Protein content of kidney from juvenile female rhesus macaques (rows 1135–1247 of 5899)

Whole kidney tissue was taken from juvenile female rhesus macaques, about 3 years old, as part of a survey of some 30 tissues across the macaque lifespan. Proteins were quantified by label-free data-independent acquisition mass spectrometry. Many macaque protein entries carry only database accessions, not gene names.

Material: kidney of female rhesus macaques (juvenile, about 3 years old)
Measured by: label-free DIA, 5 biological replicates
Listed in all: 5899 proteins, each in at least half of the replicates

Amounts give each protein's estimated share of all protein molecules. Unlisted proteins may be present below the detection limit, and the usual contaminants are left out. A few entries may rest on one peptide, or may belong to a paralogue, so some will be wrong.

{"rank": 1135, "gene_or_accession": "EGK_21465", "protein_id": "G8F175", "protein_name": "Large ribosomal subunit protein eL33", "amount (ppm)": 72}
{"rank": 1136, "gene_or_accession": "A0A1D5Q0B2", "protein_id": "A0A1D5Q0B2", "protein_name": "", "amount (ppm)": 72}
{"rank": 1137, "gene_or_accession": "EGK_09507", "protein_id": "G7NK86", "protein_name": "AFG3-like protein 2", "amount (ppm)": 72}
{"rank": 1138, "gene_or_accession": "PNPT1", "protein_id": "H9G191", "protein_name": "Polyribonucleotide nucleotidyltransferase 1, mitochondrial", "amount (ppm)": 72}
{"rank": 1139, "gene_or_accession": "EGK_16310", "protein_id": "G7MSG6", "protein_name": "Tubulin beta chain", "amount (ppm)": 72}
{"rank": 1140, "gene_or_accession": "ASPDH", "protein_id": "A0A1D5QVH6", "protein_name": "Aspartate dehydrogenase domain-containing protein", "amount (ppm)": 72}
{"rank": 1141, "gene_or_accession": "OXSR1", "protein_id": "A0A1D5R0F4", "protein_name": "Serine/threonine-protein kinase OSR1", "amount (ppm)": 72}
{"rank": 1142, "gene_or_accession": "H9YVE1", "protein_id": "H9YVE1", "protein_name": "", "amount (ppm)": 71}
{"rank": 1143, "gene_or_accession": "GLDC", "protein_id": "F6PUG5", "protein_name": "Glycine cleavage system P protein", "amount (ppm)": 71}
{"rank": 1144, "gene_or_accession": "MIOX", "protein_id": "F6ZU68", "protein_name": "Inositol oxygenase", "amount (ppm)": 71}
{"rank": 1145, "gene_or_accession": "FAM114A1", "protein_id": "F7GKZ3", "protein_name": "Family with sequence similarity 114 member A1", "amount (ppm)": 71}
{"rank": 1146, "gene_or_accession": "A0A1D5Q490", "protein_id": "A0A1D5Q490", "protein_name": "", "amount (ppm)": 71}
{"rank": 1147, "gene_or_accession": "HBA", "protein_id": "P63108", "protein_name": "Hemoglobin subunit alpha", "amount (ppm)": 71}
{"rank": 1148, "gene_or_accession": "PKLR", "protein_id": "F7FI39", "protein_name": "Pyruvate kinase", "amount (ppm)": 71}
{"rank": 1149, "gene_or_accession": "AP1B1", "protein_id": "H9ETX7", "protein_name": "AP complex subunit beta", "amount (ppm)": 71}
{"rank": 1150, "gene_or_accession": "SF3B3", "protein_id": "G7NQQ5", "protein_name": "Splicing factor 3B subunit 3", "amount (ppm)": 71}
{"rank": 1151, "gene_or_accession": "CLYBL", "protein_id": "F7ETT5", "protein_name": "Citramalyl-CoA lyase, mitochondrial", "amount (ppm)": 71}
{"rank": 1152, "gene_or_accession": "A0A1D5QAI4", "protein_id": "A0A1D5QAI4", "protein_name": "", "amount (ppm)": 71}
{"rank": 1153, "gene_or_accession": "KARS", "protein_id": "F6TVH1", "protein_name": "Lysine--tRNA ligase", "amount (ppm)": 70}
{"rank": 1154, "gene_or_accession": "A0A1D5QV29", "protein_id": "A0A1D5QV29", "protein_name": "", "amount (ppm)": 70}
{"rank": 1155, "gene_or_accession": "AP2A2", "protein_id": "H9Z5S3", "protein_name": "AP-2 complex subunit alpha", "amount (ppm)": 70}
{"rank": 1156, "gene_or_accession": "TOMM20", "protein_id": "F7DT16", "protein_name": "Mitochondrial import receptor subunit TOM20 homolog", "amount (ppm)": 70}
{"rank": 1157, "gene_or_accession": "FABP5", "protein_id": "F6YIY5", "protein_name": "Fatty acid binding protein 5", "amount (ppm)": 70}
{"rank": 1158, "gene_or_accession": "CRYM", "protein_id": "F7DC75", "protein_name": "Ketimine reductase mu-crystallin", "amount (ppm)": 70}
{"rank": 1159, "gene_or_accession": "PYGL", "protein_id": "A0A1D5Q293", "protein_name": "Alpha-1,4 glucan phosphorylase", "amount (ppm)": 70}
{"rank": 1160, "gene_or_accession": "F7HAK4", "protein_id": "F7HAK4", "protein_name": "", "amount (ppm)": 70}
{"rank": 1161, "gene_or_accession": "CEP192", "protein_id": "H9ZAN6", "protein_name": "Centrosomal protein of 192 kDa", "amount (ppm)": 70}
{"rank": 1162, "gene_or_accession": "KRT7", "protein_id": "F7BW95", "protein_name": "Keratin, type II cytoskeletal 7", "amount (ppm)": 70}
{"rank": 1163, "gene_or_accession": "PSMA5", "protein_id": "I0FTI7", "protein_name": "Proteasome subunit alpha type", "amount (ppm)": 69}
{"rank": 1164, "gene_or_accession": "FN3K", "protein_id": "F6TWG7", "protein_name": "protein-ribulosamine 3-kinase", "amount (ppm)": 69}
{"rank": 1165, "gene_or_accession": "LOC719242", "protein_id": "F7BSX3", "protein_name": "Large ribosomal subunit protein eL20", "amount (ppm)": 69}
{"rank": 1166, "gene_or_accession": "TMOD3", "protein_id": "F7C5M5", "protein_name": "Tropomodulin-3", "amount (ppm)": 69}
{"rank": 1167, "gene_or_accession": "MATR3", "protein_id": "F7CYK2", "protein_name": "Matrin-3", "amount (ppm)": 69}
{"rank": 1168, "gene_or_accession": "ACOX2", "protein_id": "F7HJA0", "protein_name": "Acyl-coenzyme A oxidase", "amount (ppm)": 69}
{"rank": 1169, "gene_or_accession": "MYLK", "protein_id": "H9FUR0", "protein_name": "Myosin light chain kinase, smooth muscle", "amount (ppm)": 69}
{"rank": 1170, "gene_or_accession": "F7GYF6", "protein_id": "F7GYF6", "protein_name": "", "amount (ppm)": 69}
{"rank": 1171, "gene_or_accession": "EGK_12806", "protein_id": "G7NPD0", "protein_name": "Metallothionein", "amount (ppm)": 69}
{"rank": 1172, "gene_or_accession": "CTSC", "protein_id": "F7H3F1", "protein_name": "Dipeptidyl peptidase 1", "amount (ppm)": 69}
{"rank": 1173, "gene_or_accession": "ILF3", "protein_id": "F7FLC1", "protein_name": "Interleukin enhancer binding factor 3", "amount (ppm)": 68}
{"rank": 1174, "gene_or_accession": "A0A1D5Q516", "protein_id": "A0A1D5Q516", "protein_name": "", "amount (ppm)": 68}
{"rank": 1175, "gene_or_accession": "RUVBL2", "protein_id": "F6ZUY6", "protein_name": "RuvB-like helicase", "amount (ppm)": 68}
{"rank": 1176, "gene_or_accession": "SERPINH1", "protein_id": "F7D5P2", "protein_name": "Serpin H1", "amount (ppm)": 68}
{"rank": 1177, "gene_or_accession": "LXN", "protein_id": "F7C1T0", "protein_name": "Latexin", "amount (ppm)": 68}
{"rank": 1178, "gene_or_accession": "A0A1D5R0R4", "protein_id": "A0A1D5R0R4", "protein_name": "", "amount (ppm)": 68}
{"rank": 1179, "gene_or_accession": "EGK_13603", "protein_id": "G7MP07", "protein_name": "sn-1-specific diacylglycerol lipase ABHD11", "amount (ppm)": 68}
{"rank": 1180, "gene_or_accession": "ISYNA1", "protein_id": "F6Z5Z5", "protein_name": "Inositol-3-phosphate synthase 1", "amount (ppm)": 68}
{"rank": 1181, "gene_or_accession": "A0A1D5Q6M9", "protein_id": "A0A1D5Q6M9", "protein_name": "", "amount (ppm)": 68}
{"rank": 1182, "gene_or_accession": "PNPO", "protein_id": "A0A1D5Q928", "protein_name": "Pyridoxine-5'-phosphate oxidase", "amount (ppm)": 67}
{"rank": 1183, "gene_or_accession": "A0A1D5Q9L8", "protein_id": "A0A1D5Q9L8", "protein_name": "", "amount (ppm)": 67}
{"rank": 1184, "gene_or_accession": "F7GWY2", "protein_id": "F7GWY2", "protein_name": "", "amount (ppm)": 67}
{"rank": 1185, "gene_or_accession": "VPS29", "protein_id": "A0A1D5QIR8", "protein_name": "Vacuolar protein sorting-associated protein 29", "amount (ppm)": 67}
{"rank": 1186, "gene_or_accession": "DNM2", "protein_id": "I2CY05", "protein_name": "Dynamin-2", "amount (ppm)": 67}
{"rank": 1187, "gene_or_accession": "EGK_14818", "protein_id": "F7AMQ7", "protein_name": "Ribosomal protein", "amount (ppm)": 67}
{"rank": 1188, "gene_or_accession": "RTN4IP1", "protein_id": "G7MQ06", "protein_name": "NAD(P)H oxidoreductase RTN4IP1, mitochondrial", "amount (ppm)": 67}
{"rank": 1189, "gene_or_accession": "EGK_03782", "protein_id": "G7N7A9", "protein_name": "Sulfite oxidase, mitochondrial", "amount (ppm)": 67}
{"rank": 1190, "gene_or_accession": "EGK_06088", "protein_id": "G7NCR6", "protein_name": "Organic anion transporter 1", "amount (ppm)": 67}
{"rank": 1191, "gene_or_accession": "TPMT", "protein_id": "F6TPF9", "protein_name": "Thiopurine S-methyltransferase", "amount (ppm)": 66}
{"rank": 1192, "gene_or_accession": "ADHFE1", "protein_id": "F6T885", "protein_name": "Hydroxyacid-oxoacid transhydrogenase, mitochondrial", "amount (ppm)": 66}
{"rank": 1193, "gene_or_accession": "MLYCD", "protein_id": "F7A0H2", "protein_name": "Malonyl-CoA decarboxylase, mitochondrial", "amount (ppm)": 66}
{"rank": 1194, "gene_or_accession": "F6VZ47", "protein_id": "F6VZ47", "protein_name": "", "amount (ppm)": 66}
{"rank": 1195, "gene_or_accession": "LRRC47", "protein_id": "H9F6E2", "protein_name": "Leucine-rich repeat-containing protein 47", "amount (ppm)": 66}
{"rank": 1196, "gene_or_accession": "DARS2", "protein_id": "F6UXG7", "protein_name": "Aspartate--tRNA ligase, mitochondrial", "amount (ppm)": 66}
{"rank": 1197, "gene_or_accession": "PSMA7", "protein_id": "H9FXA8", "protein_name": "Proteasome subunit alpha type", "amount (ppm)": 66}
{"rank": 1198, "gene_or_accession": "APEX1", "protein_id": "F7GIK6", "protein_name": "DNA repair nuclease/redox regulator APEX1", "amount (ppm)": 65}
{"rank": 1199, "gene_or_accession": "F7H398", "protein_id": "F7H398", "protein_name": "", "amount (ppm)": 65}
{"rank": 1200, "gene_or_accession": "GLRX5", "protein_id": "F7HJB2", "protein_name": "Glutaredoxin-related protein 5, mitochondrial", "amount (ppm)": 65}
{"rank": 1201, "gene_or_accession": "F6X927", "protein_id": "F6X927", "protein_name": "", "amount (ppm)": 65}
{"rank": 1202, "gene_or_accession": "GNAI3", "protein_id": "F6VL43", "protein_name": "G protein subunit alpha i3", "amount (ppm)": 65}
{"rank": 1203, "gene_or_accession": "SEPTIN9", "protein_id": "G7NGZ3", "protein_name": "Septin 9", "amount (ppm)": 65}
{"rank": 1204, "gene_or_accession": "SERPINB9", "protein_id": "F7HA35", "protein_name": "Serpin B9", "amount (ppm)": 64}
{"rank": 1205, "gene_or_accession": "ATP2A2", "protein_id": "A0A1D5Q794", "protein_name": "Calcium-transporting ATPase", "amount (ppm)": 64}
{"rank": 1206, "gene_or_accession": "A0A1D5QN20", "protein_id": "A0A1D5QN20", "protein_name": "", "amount (ppm)": 64}
{"rank": 1207, "gene_or_accession": "EGK_12054", "protein_id": "G7MJN0", "protein_name": "Coatomer subunit beta'", "amount (ppm)": 64}
{"rank": 1208, "gene_or_accession": "EPB41L1", "protein_id": "F6PK61", "protein_name": "Erythrocyte membrane protein band 4.1 like 1", "amount (ppm)": 64}
{"rank": 1209, "gene_or_accession": "SDSL", "protein_id": "F7BEL5", "protein_name": "L-serine deaminase", "amount (ppm)": 64}
{"rank": 1210, "gene_or_accession": "VTN", "protein_id": "F6SSW9", "protein_name": "Vitronectin", "amount (ppm)": 64}
{"rank": 1211, "gene_or_accession": "EGK_08570", "protein_id": "F7A4A6", "protein_name": "Dynein light chain", "amount (ppm)": 64}
{"rank": 1212, "gene_or_accession": "F7C7Q5", "protein_id": "F7C7Q5", "protein_name": "", "amount (ppm)": 64}
{"rank": 1213, "gene_or_accession": "ARG2", "protein_id": "F7C244", "protein_name": "Arginase", "amount (ppm)": 64}
{"rank": 1214, "gene_or_accession": "RBKS", "protein_id": "F7BAI3", "protein_name": "Ribokinase", "amount (ppm)": 64}
{"rank": 1215, "gene_or_accession": "PALS2", "protein_id": "F7CCP1", "protein_name": "MAGUK p55 subfamily member 6", "amount (ppm)": 64}
{"rank": 1216, "gene_or_accession": "NFASC", "protein_id": "F6UVX7", "protein_name": "Neurofascin", "amount (ppm)": 64}
{"rank": 1217, "gene_or_accession": "RPN2", "protein_id": "F6R0I5", "protein_name": "Dolichyl-diphosphooligosaccharide--protein glycosyltransferase subunit 2", "amount (ppm)": 63}
{"rank": 1218, "gene_or_accession": "FAAH2", "protein_id": "F6VCV8", "protein_name": "fatty acid amide hydrolase", "amount (ppm)": 63}
{"rank": 1219, "gene_or_accession": "A0A1D5QKM8", "protein_id": "A0A1D5QKM8", "protein_name": "", "amount (ppm)": 63}
{"rank": 1220, "gene_or_accession": "MAT2B", "protein_id": "F6RZ93", "protein_name": "Methionine adenosyltransferase 2 subunit beta", "amount (ppm)": 63}
{"rank": 1221, "gene_or_accession": "A0A1D5QN88", "protein_id": "A0A1D5QN88", "protein_name": "", "amount (ppm)": 63}
{"rank": 1222, "gene_or_accession": "ACTN2", "protein_id": "F6VRJ5", "protein_name": "F-actin cross-linking protein", "amount (ppm)": 63}
{"rank": 1223, "gene_or_accession": "EIF2S1", "protein_id": "F7EFD7", "protein_name": "Eukaryotic translation initiation factor 2 subunit 1", "amount (ppm)": 63}
{"rank": 1224, "gene_or_accession": "BANF1", "protein_id": "F6T830", "protein_name": "Barrier-to-autointegration factor", "amount (ppm)": 63}
{"rank": 1225, "gene_or_accession": "A0A1D5QJX6", "protein_id": "A0A1D5QJX6", "protein_name": "", "amount (ppm)": 63}
{"rank": 1226, "gene_or_accession": "RAB43", "protein_id": "I0FIG1", "protein_name": "Ras-related protein Rab-43", "amount (ppm)": 63}
{"rank": 1227, "gene_or_accession": "F6R3N5", "protein_id": "F6R3N5", "protein_name": "", "amount (ppm)": 63}
{"rank": 1228, "gene_or_accession": "LOC716161", "protein_id": "F7GLL4", "protein_name": "Thymidine phosphorylase", "amount (ppm)": 62}
{"rank": 1229, "gene_or_accession": "TMED10", "protein_id": "A0A1D5R1P2", "protein_name": "Transmembrane emp24 domain-containing protein 10", "amount (ppm)": 62}
{"rank": 1230, "gene_or_accession": "BPGM", "protein_id": "I0FUG9", "protein_name": "Phosphoglycerate mutase", "amount (ppm)": 62}
{"rank": 1231, "gene_or_accession": "TXNDC5", "protein_id": "F7E4H1", "protein_name": "Thioredoxin domain-containing protein 5", "amount (ppm)": 62}
{"rank": 1232, "gene_or_accession": "BLTP1", "protein_id": "F6RWW2", "protein_name": "Bridge-like lipid transfer protein family member 1", "amount (ppm)": 62}
{"rank": 1233, "gene_or_accession": "LAMB2", "protein_id": "I0FRM8", "protein_name": "Laminin subunit beta-2", "amount (ppm)": 62}
{"rank": 1234, "gene_or_accession": "A0A1D5QBS2", "protein_id": "A0A1D5QBS2", "protein_name": "", "amount (ppm)": 62}
{"rank": 1235, "gene_or_accession": "CORO1C", "protein_id": "F6UBA0", "protein_name": "Coronin", "amount (ppm)": 62}
{"rank": 1236, "gene_or_accession": "ESPN", "protein_id": "A0A1D5QE45", "protein_name": "Espin", "amount (ppm)": 62}
{"rank": 1237, "gene_or_accession": "CYFIP1", "protein_id": "H9F9R7", "protein_name": "Cytoplasmic FMR1-interacting protein 1 isoform a", "amount (ppm)": 62}
{"rank": 1238, "gene_or_accession": "FARP1", "protein_id": "G7NJI7", "protein_name": "FERM, ARHGEF and pleckstrin domain-containing protein 1", "amount (ppm)": 62}
{"rank": 1239, "gene_or_accession": "RMND1", "protein_id": "F7H660", "protein_name": "Required for meiotic nuclear division 1 homolog", "amount (ppm)": 62}
{"rank": 1240, "gene_or_accession": "EGK_17680", "protein_id": "G7MYC4", "protein_name": "Secretory carrier-associated membrane protein", "amount (ppm)": 62}
{"rank": 1241, "gene_or_accession": "DPP3", "protein_id": "G7NC55", "protein_name": "Dipeptidyl peptidase 3", "amount (ppm)": 62}
{"rank": 1242, "gene_or_accession": "CST3", "protein_id": "O19092", "protein_name": "Cystatin-C", "amount (ppm)": 62}
{"rank": 1243, "gene_or_accession": "CTSA", "protein_id": "A0A1D5QXD6", "protein_name": "Carboxypeptidase", "amount (ppm)": 61}
{"rank": 1244, "gene_or_accession": "F7HS46", "protein_id": "F7HS46", "protein_name": "", "amount (ppm)": 61}
{"rank": 1245, "gene_or_accession": "ND6", "protein_id": "A0A088CE65", "protein_name": "NADH-ubiquinone oxidoreductase chain 6", "amount (ppm)": 61}
{"rank": 1246, "gene_or_accession": "LIN7A", "protein_id": "F7HGT6", "protein_name": "Protein lin-7 homolog", "amount (ppm)": 61}
{"rank": 1247, "gene_or_accession": "NDRG1", "protein_id": "F6SHZ8", "protein_name": "N-myc downstream regulated 1", "amount (ppm)": 61}